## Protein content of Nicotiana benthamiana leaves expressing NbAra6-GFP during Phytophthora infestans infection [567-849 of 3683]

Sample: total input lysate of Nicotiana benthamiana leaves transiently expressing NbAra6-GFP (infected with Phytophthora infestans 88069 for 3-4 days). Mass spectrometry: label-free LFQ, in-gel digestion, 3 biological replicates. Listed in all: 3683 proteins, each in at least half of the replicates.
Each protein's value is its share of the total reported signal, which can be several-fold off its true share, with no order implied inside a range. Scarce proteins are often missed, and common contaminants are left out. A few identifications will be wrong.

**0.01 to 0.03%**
Gene or accession,Name
NbD000053.1,"Partial, kirola-like (XP_016479544.1)"
NbD000252.1,CASP-like protein PIMP1 (XP_019224783.1)
NbD000296.1,"Partial, uncharacterized protein LOC109215327 (XP_019234913.1)"
NbD000498.1,uncharacterized protein LOC109237049 (XP_019258838.1)
NbD000586.1,"rhodanese-like domain-containing protein 9, chloroplastic (XP_016498374.1)"
NbD000767.1,60S ribosomal protein L23a (XP_019250574.1)
NbD001170.1,non-specific lipid-transfer protein 1-like (XP_016510583.1)
NbD002170.1,"diaminopimelate decarboxylase 1, chloroplastic-like (XP_016470536.1)"
NbD002660.1,nitrile-specifier protein 5 (XP_019241516.1)
NbD002830.1,"CBS domain-containing protein CBSX1, chloroplastic-like (XP_016433343.1)"
NbD003022.1,60S ribosomal protein L30 (XP_019263094.1)
NbD003111.1,NADH dehydrogenase subunit I (plastid) (NP_054561.1)
NbD003225.1,"ATP-dependent Clp protease proteolytic subunit 6, chloroplastic (XP_019250451.1)"
NbD003323.1,"psbP-like protein 1, chloroplastic (XP_019252126.1)"
NbD004089.1,"50S ribosomal protein L19, chloroplastic-like (XP_009781001.1)"
NbD004100.1,uncharacterized protein LOC109239224 (XP_019261309.1)
NbD004271.1,ras-related protein RABE1c-like (XP_016512277.1)
NbD004272.1,actin-depolymerizing factor 2 (XP_019254274.1)
NbD004296.1,mitochondrial carnitine/acylcarnitine carrier-like protein (XP_016510280.1)
NbD004315.1,"ATP synthase subunit delta, mitochondrial (XP_019245358.1)"
NbD004396.1,"fructose-bisphosphate aldolase 1, chloroplastic-like (XP_016446340.1)"
NbD004611.1,"PGR5-like protein 1A, chloroplastic (XP_019262345.1)"
NbD004760.1,protochlorophyllide reductase-like (XP_016502073.1)
NbD005157.1,mitochondrial dicarboxylate/tricarboxylate transporter DTC-like (XP_019233444.1)
NbD005184.1,probable pyridoxal 5-phosphate synthase subunit PDX1 (XP_019262270.1)
NbD005717.1,60S ribosomal protein L3 (XP_016465405.1)
NbD006057.1,NADH dehydrogenase [ubiquinone] 1 beta subcomplex subunit 3-B-like (XP_016469560.1)
NbD006124.1,"peptidyl-prolyl cis-trans isomerase FKBP18, chloroplastic-like (XP_016473403.1)"
NbD006396.1,60S ribosomal protein L27-3-like (XP_019245314.1)
NbD006438.1,alpha-xylosidase 1-like (XP_009597805.1)
NbD006688.1,nuclear transport factor 2-like (XP_019236968.1)
NbD007403.1,small nuclear ribonucleoprotein E-like (XP_019255952.1)
NbD007935.1,aquaporin TIP2-1-like isoform X2 (XP_016462921.1)
NbD008159.1,Fen-interacting protein 3 (AHA42249.1)
NbD008208.1,"S-adenosylmethionine carrier 1, chloroplastic/mitochondrial-like isoform X1 (XP_016507458.1)"
NbD008287.1,"protein COFACTOR ASSEMBLY OF COMPLEX C SUBUNIT B CCB3, chloroplastic (XP_019245776.1)"
NbD008347.1,ATP-citrate synthase beta chain protein 2-like (XP_019257492.1)
NbD008367.1,"fructose-bisphosphate aldolase 1, chloroplastic-like (XP_019254826.1)"
NbD008799.1,"light-harvesting complex-like protein 3 isotype 1, chloroplastic (XP_019252478.1)"
NbD008802.1,"ATP-dependent Clp protease proteolytic subunit-related protein 4, chloroplastic (XP_019252492.1)"
NbD009133.1,14 kDa zinc-binding protein-like (XP_016491697.1)
NbD009596.1,V-type proton ATPase subunit C (XP_019232405.1)
NbD010065.1,superoxide dismutase
NbD010539.1,"magnesium-chelatase subunit ChlI, chloroplastic-like (XP_016460404.1)"
NbD010600.1,tubulin beta-1 chain (XP_019266847.1)
NbD010720.1,stress-response A/B barrel domain-containing protein HS1 (XP_019245268.1)
NbD010942.1,probable histone H2AXb (XP_019231862.1)
NbD010954.1,hydroxyphenylpyruvate reductase-like (XP_019244102.1)
NbD011249.1,"fructose-1,6-bisphosphatase, chloroplastic-like (XP_019242936.1)"
NbD011638.1,"fructose-bisphosphate aldolase 3, chloroplastic-like (XP_019256772.1)"
NbD011805.1,aquaporin PIP2-7-like (XP_016496195.1)
NbD011954.1,orfB protein (mitochondrion) (YP_173455.1)
NbD011985.1,glyoxylate/succinic semialdehyde reductase 1 (XP_019258080.1)
NbD012081.1,mitochondrial outer membrane protein porin of 36 kDa (XP_016444852.1)
NbD012284.1,UTP--glucose-1-phosphate uridylyltransferase (XP_019236048.1)
NbD012500.1,10 kDa chaperonin-like (XP_016483824.1)
NbD012644.1,60S ribosomal protein L19-1 (XP_019247440.1)
NbD013181.1,lactoylglutathione lyase-like (XP_016438641.1)
NbD013237.1,"GDP-mannose 3,5-epimerase 1-like (XP_019229151.1)"
NbD014051.1,40S ribosomal protein S27-2 (XP_019266881.1)
NbD014129.1,"Partial, cytochrome b-c1 complex subunit Rieske-3, mitochondrial (XP_009793814.1)"
NbD014174.1,"uncharacterized protein At1g32220, chloroplastic isoform X1 (XP_019257506.1)"
NbD014838.1,"Partial, 14 kDa zinc-binding protein (XP_019247755.1)"
NbD015455.1,ankyrin repeat domain containing protein 2 (AIY62316.1)
NbD015859.1,uncharacterized protein LOC109227322 (XP_019247983.1)
NbD015998.1,prosaposin-like (XP_016470531.1)
NbD016140.1,uncharacterized protein LOC109243293 (XP_019265745.1)
NbD016523.1,"phosphatase IMPL1, chloroplastic-like (XP_016503429.1)"
NbD017089.1,60S ribosomal protein L8 (XP_016475073.1)
NbD017641.1,"ATP-dependent Clp protease proteolytic subunit 4, chloroplastic-like (XP_016462562.1)"
NbD017902.1,SCF ubiquitin ligase (AKQ53343.1)
NbD018030.1,heterotrimeric G protein beta 1 subunit (ACR77528.1)
NbD018114.1,"ferredoxin--nitrite reductase, chloroplastic-like (XP_009628648.1)"
NbD018122.1,"presequence protease 1, chloroplastic/mitochondrial-like (XP_019256678.1)"
NbD018194.1,probable carboxylesterase 120 (XP_016473898.1)
NbD018307.1,Aminocyclopropanecarboxylate oxidase (BAR72291.1)
NbD018339.1,"20 kDa chaperonin, chloroplastic-like (XP_016443747.1)"
NbD018627.1,60S ribosomal protein L28-1-like (XP_019266983.1)
NbD018767.1,isopentenyl-diphosphate Delta-isomerase I-like (XP_016511696.1)
NbD019055.1,histone H3.3 (XP_019262398.1)
NbD019504.1,thioredoxin-1-like (XP_016469231.1)
NbD019539.1,proteasome subunit beta type-3-A-like (XP_016498533.1)
NbD019701.1,probable small nuclear ribonucleoprotein G (XP_019237020.1)
NbD019834.1,non-specific lipid-transfer protein 1-like (XP_016492293.1)
NbD020124.1,heme-binding protein 2-like (XP_016458361.1)
NbD020668.1,"gamma aminobutyrate transaminase 1, mitochondrial (XP_019230459.1)"
NbD020879.1,"glyoxylate/succinic semialdehyde reductase 2, chloroplastic (XP_019231955.1)"
NbD020929.1,"6,7-dimethyl-8-ribityllumazine synthase, chloroplastic-like (XP_009764059.1)"
NbD020970.1,"chaperonin CPN60-2, mitochondrial-like (XP_016459196.1)"
NbD021204.1,40S ribosomal protein S7 (XP_016460692.1)
NbD021260.1,"aconitate hydratase, cytoplasmic-like (XP_019227938.1)"
NbD021451.1,LYR motif-containing protein 4 (XP_009761176.1)
NbD021768.1,probable xyloglucan endotransglucosylase/hydrolase protein 6 (XP_019225235.1)
NbD021873.1,14-3-3 protein 4 isoform X2 (XP_016512746.1)
NbD022859.1,"chaperonin CPN60-2, mitochondrial-like (XP_019257550.1)"
NbD022947.1,mitochondrial pyruvate carrier 4 (XP_019259837.1)
NbD023522.1,60S ribosomal protein L31 (XP_019235538.1)
NbD023525.1,cysteine proteinase inhibitor 1-like (XP_016487404.1)
NbD024127.1,aquaporin TIP2-1-like (XP_016481506.1)
NbD024360.1,"chlorophyll a-b binding protein 21, chloroplastic-like (XP_019260207.1)"
NbD024375.1,"uncharacterized protein At2g34460, chloroplastic-like (XP_016500090.1)"
NbD025141.1,"ketol-acid reductoisomerase, chloroplastic (XP_019250546.1)"
NbD025526.1,stress-response A/B barrel domain-containing protein At5g22580 (XP_019247420.1)
NbD025608.1,putative 4-hydroxy-4-methyl-2-oxoglutarate aldolase 3 (XP_016445163.1)
NbD025692.1,mitochondrial outer membrane protein porin 2-like (XP_019251353.1)
NbD026078.1,pectinesterase/pectinesterase inhibitor U1 (XP_019234085.1)
NbD026091.1,40S ribosomal protein S15 (XP_019253620.1)
NbD026291.1,lignin-forming anionic peroxidase-like (XP_016452683.1)
NbD026319.1,"photosynthetic NDH subunit of subcomplex B 3, chloroplastic-like (XP_016496644.1)"
NbD026434.1,"pyruvate dehydrogenase E1 component subunit beta-1, mitochondrial (XP_019247358.1)"
NbD026513.1,"ATP-dependent Clp protease ATP-binding subunit CLPT1, chloroplastic-like (XP_019254543.1)"
NbD026998.1,plasma membrane ATPase 4 (XP_016474816.1)
NbD027492.1,"biotin carboxylase 1, chloroplastic (XP_019261280.1)"
NbD027578.1,adenosine kinase 2-like (XP_016467735.1)
NbD027951.1,"acyl carrier protein 1, chloroplastic-like (XP_016465423.1)"
NbD028041.1,probable glutathione S-transferase (XP_016459398.1)
NbD028043.1,glutathione transferase (AEI01103.1)
NbD028243.1,subtilisin-like protease SBT3.4 (XP_016513633.1)
NbD028466.1,uncharacterized protein LOC109217257 (XP_019237032.1)
NbD028682.1,"nucleoside diphosphate kinase 2, chloroplastic (XP_016442628.1)"
NbD028722.1,endoplasmin homolog (XP_009791518.1)
NbD028765.1,protein LHCP TRANSLOCATION DEFECT-like (XP_016457251.1)
NbD028865.1,"thioredoxin F-type, chloroplastic-like (XP_019263400.1)"
NbD029059.1,hypersensitive-induced response protein 1-like isoform X1 (XP_016445844.1)
NbD029200.1,40S ribosomal protein S20-2 (XP_019266810.1)
NbD029235.1,"aspartate aminotransferase, chloroplastic (XP_019233633.1)"
NbD029244.1,"NAD(P)H-quinone oxidoreductase subunit M, chloroplastic-like (XP_016511660.1)"
NbD029385.1,14-3-3-like protein D (XP_016492295.1)
NbD029458.1,uncharacterized protein LOC109228912 (XP_019249720.1)
NbD029648.1,thioredoxin H-type (XP_016477624.1)
NbD029930.1,"ornithine carbamoyltransferase, chloroplastic-like (XP_016463954.1)"
NbD030351.1,uncharacterized protein LOC104244399 (XP_009798111.1)
NbD030387.1,"peptidyl-prolyl cis-trans isomerase CYP37, chloroplastic isoform X1 (XP_019257075.1)"
NbD030619.1,"elongation factor G-2, chloroplastic (XP_019243766.1)"
NbD030625.1,"probable fructokinase-6, chloroplastic (XP_016510399.1)"
NbD030930.1,beta-galactosidase 3-like (XP_016511053.1)
NbD031775.1,ras-related protein Rab7-like (XP_016464275.1)
NbD031832.1,"NAD(P)H-quinone oxidoreductase subunit O, chloroplastic (XP_019229149.1)"
NbD032065.1,probable voltage-gated potassium channel subunit beta (XP_019262513.1)
NbD032198.1,probable aquaporin TIP1-1 (XP_016496082.1)
NbD032243.1,non-specific lipid-transfer protein-like 1 (XP_016460444.1)
NbD032397.1,"ATP-dependent Clp protease proteolytic subunit-related protein 2, chloroplastic (XP_009626154.1)"
NbD032556.1,NADP-dependent glyceraldehyde-3-phosphate dehydrogenase (XP_019231097.1)
NbD032652.1,"phosphoglycerate kinase, cytosolic-like (XP_019247706.1)"
NbD032838.1,alpha-soluble NSF attachment protein isoform X1 (XP_016499763.1)
NbD033114.1,"triose phosphate/phosphate translocator, chloroplastic-like (XP_016434083.1)"
NbD033329.1,"28 kDa ribonucleoprotein, chloroplastic (XP_016467882.1)"
NbD033391.1,uncharacterized protein LOC109223204 (XP_019242967.1)
NbD033674.1,"phosphoglucomutase, chloroplastic (XP_019236494.1)"
NbD033715.1,"prohibitin-3, mitochondrial-like (XP_019235752.1)"
NbD034397.1,60S ribosomal protein L17-1-like (XP_019243539.1)
NbD034443.1,thioredoxin H-type 2 (XP_019229489.1)
NbD034597.1,patatin-like protein 2 (XP_019259825.1)
NbD034762.1,isopentenyl-diphosphate Delta-isomerase I (XP_016488563.1)
NbD034824.1,uncharacterized protein LOC109207523 (XP_019226010.1)
NbD035156.1,serine carboxypeptidase-like 20 (XP_016504046.1)
NbD035866.1,proteasome subunit alpha type-2-A-like (XP_019252346.1)
NbD036057.1,"transketolase, chloroplastic-like (XP_019244962.1)"
NbD036080.1,malate dehydrogenase
NbD036196.1,"ferredoxin-thioredoxin reductase catalytic chain, chloroplastic (XP_019227263.1)"
NbD036388.1,"protease Do-like 1, chloroplastic (XP_019237479.1)"
NbD036389.1,"carbonic anhydrase, chloroplastic isoform X1 (XP_019237480.1)"
NbD036398.1,"50S ribosomal protein L12, chloroplastic (XP_019253732.1)"
NbD036526.1,"peroxiredoxin Q, chloroplastic-like (XP_019249207.1)"
NbD036717.1,protein transport protein Sec61 subunit beta-like (XP_016497151.1)
NbD036935.1,14-3-3 protein 10 (XP_016499239.1)
NbD037117.1,cytochrome b-c1 complex subunit 7 (XP_016502714.1)
NbD037314.1,"probable plastid-lipid-associated protein 13, chloroplastic (XP_016434404.1)"
NbD037747.1,"50S ribosomal protein L9, chloroplastic-like (XP_016498580.1)"
NbD037846.1,protein TRI1-like (XP_016446485.1)
NbD038081.1,"D-3-phosphoglycerate dehydrogenase 1, chloroplastic-like (XP_019244078.1)"
NbD038396.1,peptidyl-prolyl cis-trans isomerase FKBP12-like (XP_016514534.1)
NbD038735.1,proteasome subunit alpha type-7 (XP_009757296.1)
NbD039553.1,tropinone reductase-like 3 (XP_019265292.1)
NbD039820.1,ras-related protein RABH1b (XP_016513211.1)
NbD039991.1,GTP-binding protein SAR1A-like (XP_019242733.1)
NbD040234.1,"2-oxoglutarate dehydrogenase, mitochondrial-like (XP_016434140.1)"
NbD040420.1,succinate--CoA ligase
NbD040906.1,60S ribosomal protein L27a-3-like (XP_019247464.1)
NbD041064.1,uncharacterized protein LOC104217660 (XP_009766264.1)
NbD041402.1,probable glutathione S-transferase (XP_009789711.1)
NbD041733.1,elongation factor 1-beta-like (XP_019232881.1)
NbD042159.1,40S ribosomal protein S8 (XP_016506572.1)
NbD042964.1,40S ribosomal protein S19-3-like (XP_019256164.1)
NbD042968.1,phenazine biosynthesis-like domain-containing protein 1 (XP_009795628.1)
NbD043634.1,photosystem II reaction center Psb28 protein-like (XP_016442603.1)
NbD043700.1,40S ribosomal protein S27-2 (XP_019266881.1)
NbD043738.1,"alpha-1,4 glucan phosphorylase L-2 isozyme, chloroplastic/amyloplastic-like isoform X1 (XP_016507749.1)"
NbD043824.1,actin (XP_019265019.1)
NbD043930.1,trypsin proteinase inhibitor precursor (ABA42892.1)
NbD044555.1,"translation initiation factor IF-1, chloroplastic (XP_019258124.1)"
NbD044716.1,uncharacterized protein LOC104241754 (XP_009794986.1)
NbD044728.1,"photosynthetic NDH subunit of subcomplex B 2, chloroplastic-like (XP_016453395.1)"
NbD044751.1,mitochondrial outer membrane protein porin of 36 kDa-like (XP_019232966.1)
NbD044781.1,probable low-specificity L-threonine aldolase 1 (XP_016455091.1)
NbD044834.1,thioredoxin reductase NTRB-like (XP_019236930.1)
NbD044987.1,"elongation factor TuA, chloroplastic (XP_016478946.1)"
NbD045125.1,proteasome subunit alpha type-3-like (XP_016463909.1)
NbD045159.1,cinnamoyl-CoA reductase 2-like (XP_019265946.1)
NbD045163.2,low-temperature-induced cysteine proteinase-like (XP_009775102.1)
NbD045171.1,patellin-3-like (XP_009617344.1)
NbD045772.1,cell division cycle protein 48 homolog (XP_016498748.1)
NbD045776.1,14-3-3-like protein B (XP_016511113.1)
NbD045995.1,"pyruvate dehydrogenase E1 component subunit beta-3, chloroplastic-like (XP_019252618.1)"
NbD046002.1,ruBisCO large subunit-binding protein subunit alpha (XP_009799931.1)
NbD046450.1,pathogenesis-related protein PR-10 (AIE17036.1)
NbD046625.1,ubiquitin-conjugating enzyme E2 variant 1D (XP_019250503.1)
NbD046721.1,stem-specific protein TSJT1-like (XP_009621189.1)
NbD046991.1,ribosomal protein L33 (plastid) (NP_054522.1)
NbD047256.1,rubredoxin-like (XP_016452113.1)
NbD047283.1,uncharacterized protein LOC109243183 (XP_019265640.1)
NbD047411.1,40S ribosomal protein S7-like (XP_009784650.1)
NbD047505.1,"thylakoid lumenal 15.0 kDa protein 2, chloroplastic-like (XP_016456921.1)"
NbD047554.1,proteasome subunit beta type-2-A (XP_019253352.1)
NbD047939.1,2-methylene-furan-3-one reductase (XP_009762380.1)
NbD047959.1,"3-isopropylmalate dehydrogenase, chloroplastic-like (XP_016494070.1)"
NbD048336.1,non-specific lipid-transfer protein 2-like (XP_019228910.1)
NbD048481.1,proteasome subunit alpha type-6 (XP_016496808.1)
NbD049122.1,"L-ascorbate peroxidase 1, cytosolic (XP_019227247.1)"
NbD049164.1,putative 4-hydroxy-4-methyl-2-oxoglutarate aldolase 2 (XP_019236690.1)
NbD049234.1,"NADH dehydrogenase [ubiquinone] 1 beta subcomplex subunit 8, mitochondrial (XP_019234658.1)"
NbD049334.1,"chlorophyll a-b binding protein 50, chloroplastic-like (XP_009782924.1)"
NbD049492.1,"allene oxide cyclase, chloroplastic-like (XP_019262165.1)"
NbD049576.1,"threonine synthase, chloroplastic (XP_016483088.1)"
NbD049767.1,peptidyl-prolyl cis-trans isomerase Pin1 (XP_019232608.1)
NbD049769.1,uncharacterized protein LOC109213278 (XP_019232605.1)
NbD050151.1,V-type proton ATPase subunit a2-like (XP_019244694.1)
NbD050307.1,"ATP synthase delta chain, chloroplastic-like (XP_016503956.1)"
NbD050321.1,"28 kDa ribonucleoprotein, chloroplastic (XP_016458999.1)"
NbD050862.1,cytochrome c oxidase subunit 5C-2-like (XP_019246304.1)
NbD050929.1,"ribosome-recycling factor, chloroplastic (XP_019234936.1)"
NbD051054.1,60S acidic ribosomal protein P3-like (XP_019247243.1)
NbD051244.1,cyprosin-like (XP_016437141.1)
NbD051248.1,"alpha-1,4-glucan-protein synthase"
NbD051358.1,proteasome subunit beta type-1-like (XP_016491078.1)
NbD051753.1,"Partial, NADH dehydrogenase subunit J (plastid) (NP_054502.1)"
NbD052030.1,protein transport protein Sec61 subunit gamma-1 (XP_019260102.1)
NbD052446.1,"photosystem I chlorophyll a/b-binding protein 5, chloroplastic-like (XP_016450586.1)"
NbD052521.1,60S ribosomal protein L39-3 (XP_019261457.1)
NbD052880.1,hypothetical protein NitaMp042 (mitochondrion) (YP_173388.1)
NbD053060.1,elongation factor 1-alpha-like isoform X4 (XP_016492903.1)
NbD053224.1,"probable lactoylglutathione lyase, chloroplastic isoform X1 (XP_019229129.1)"
NbE03053524.1,3-isopropylmalate dehydratase small subunit 3-like (XP_016440406.1)
NbE03053860.1,uncharacterized protein LOC107760858 (XP_016434451.1)
NbE03054039.1,"phosphoglucomutase, cytoplasmic-like isoform X1 (XP_019249948.1)"
NbE03054261.1,"cytochrome c oxidase subunit 6a, mitochondrial-like isoform X2 (XP_019254801.1)"
NbE03054535.1,uncharacterized protein LOC107786283 (XP_016463222.1)
NbE03054665.1,"ATP synthase subunit epsilon, mitochondrial (XP_016436242.1)"
NbE03054927.1,ATP sulfurylase 2-like (XP_016453634.1)
NbE03055645.1,"rhodanese-like domain-containing protein 4, chloroplastic (XP_019243697.1)"
NbE03055835.1,"photosynthetic NDH subunit of subcomplex B 4, chloroplastic (XP_019258044.1)"
NbE03055887.1,uncharacterized protein DDB_G0284459-like (XP_016453826.1)
NbE03056876.1,elongation factor 1-delta 1-like isoform X1 (XP_009790695.1)
NbE03057038.1,uncharacterized protein LOC109225622 (XP_019245903.1)
NbE03057264.1,"protein COFACTOR ASSEMBLY OF COMPLEX C SUBUNIT B CCB1, chloroplastic-like (XP_016507972.1)"
NbE03058256.1,cytochrome c-like (XP_019266679.1)
NbE03058575.1,puromycin-sensitive aminopeptidase-like isoform X1 (XP_016495786.1)
NbE03058663.1,"protein TIC110, chloroplastic isoform X1 (XP_019243931.1)"
NbE03058686.1,"tocopherol O-methyltransferase, chloroplastic isoform X3 (XP_009802313.1)"
NbE03058771.1,"cytochrome c1-2, heme protein, mitochondrial-like (XP_016433559.1)"
NbE03059085.1,PDR-type ACB transporter (BAR94043.1)
NbE03059908.1,"peptidyl-prolyl cis-trans isomerase FKBP16-4, chloroplastic isoform X1 (XP_019250780.1)"
NbE03060082.1,"photosynthetic NDH subunit of lumenal location 4, chloroplastic (XP_019248381.1)"
NbE03060197.1,V-type proton ATPase subunit G 1 (XP_019247833.1)
NbE03061039.1,ATP synthase CF0 C subunit (plastid) (NP_054483.1)
NbE03061505.1,suberization-associated anionic peroxidase-like (XP_009757217.1)
NbE03061573.1,uncharacterized protein LOC104246394 (XP_009800507.1)
NbE03061583.1,"rubisco accumulation factor 1.1, chloroplastic-like (XP_019259101.1)"
NbE03062031.1,elongation factor 1-gamma 2-like isoform X2 (XP_019256886.1)
NbE05062918.1,uncharacterized protein LOC104243537 (XP_009797037.1)
NbE05063492.1,"alanine aminotransferase 2, mitochondrial-like (XP_009783410.1)"
NbE05064542.1,ATP-dependent Clp protease proteolytic subunit (plastid) (NP_054525.1)
NbE05066551.1,tripeptidyl-peptidase 2 isoform X1 (XP_009796711.1)
NbE05066818.1,peptide methionine sulfoxide reductase B5-like (XP_019224621.1)
NbE05066819.1,"soluble inorganic pyrophosphatase 6, chloroplastic-like (XP_019224619.1)"
NbE05067109.1,"epimerase family protein SDR39U1 homolog, chloroplastic (XP_019243441.1)"
NbE05067824.1,"short-chain dehydrogenase TIC 32, chloroplastic-like (XP_016505838.1)"
NbE05067996.1,glutathione S-transferase zeta class-like (XP_016510901.1)
NbE44069020.1,uncharacterized protein LOC107804349 isoform X1 (XP_016483720.1)
NbE44070369.1,"thylakoid lumenal 16.5 kDa protein, chloroplastic (XP_009758338.1)"
NbE44071661.1,uncharacterized protein LOC107826763 (XP_016509275.1)
NbE44072607.1,uncharacterized protein ycf37 (XP_019264802.1)
NbE44074319.1,clathrin heavy chain 2-like (XP_016469196.1)